YLR287C, Uncharacterized protein YLR287C in Saccharomyces cerevisiae

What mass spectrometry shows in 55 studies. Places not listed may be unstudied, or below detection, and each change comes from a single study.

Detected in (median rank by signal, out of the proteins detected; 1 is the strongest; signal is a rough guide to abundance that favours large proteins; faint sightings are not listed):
- cultured cells  rank 1600 of 3500 (53 studies, middle half 1300 to 1900)

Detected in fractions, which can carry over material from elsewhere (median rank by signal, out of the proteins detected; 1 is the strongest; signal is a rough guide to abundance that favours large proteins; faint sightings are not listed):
- cultured cells, insoluble fraction  rank 710 of 3200 (1 study)
- cultured cells, chromatin  rank 970 of 4000 (1 study)

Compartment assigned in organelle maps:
- cytosol  yeast cells

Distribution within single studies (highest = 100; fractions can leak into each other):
- fractions of cultured cells: cytosol 100, 78,000 g pellet 31, 24,000 g pellet 26, 12,000 g pellet 24, down to 1,000 g pellet 19

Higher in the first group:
- 2 h recovery vs YPE growth, wild type [Saccharomyces cerevisiae cells]: 1.5x (n=3)

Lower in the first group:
- tunicamycin (4 h) vs untreated [wild-type Saccharomyces cerevisiae cells grown in SCD medium]: 1.6x (n=4)
- rpn4 deletion vs wild type, both untreated [wild-type Saccharomyces cerevisiae cells grown in SCD medium]: 1.5x (n=4)
- 37 °C for 60 min vs 25 °C, wild type [Saccharomyces cerevisiae cells]: 2x (n=3)

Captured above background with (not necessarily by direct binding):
- TurboID-V5-Rts3 vs TurboID-V5-Envy [streptavidin pull-downs from biotin-labelled Saccharomyces cerevisiae cells treated with rapamycin (200 ng/ml, 30 min)]: 2x (n=3)